# pnp (Polyribonucleotide nucleotidyltransferase), Proteus mirabilis

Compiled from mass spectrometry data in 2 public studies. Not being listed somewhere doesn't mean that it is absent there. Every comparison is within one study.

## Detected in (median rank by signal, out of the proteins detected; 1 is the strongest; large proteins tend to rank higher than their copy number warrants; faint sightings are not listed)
cultured cells: #69 of 1700 (1 study)
biofilm (Proteus mirabilis with Escherichia coli): #500 of 5300 (1 study)
biofilm (Proteus mirabilis with Escherichia coli with Enterococcus faecalis): #580 of 5700 (1 study)
biofilm (Proteus mirabilis with Enterococcus faecalis): #560 of 5000 (1 study)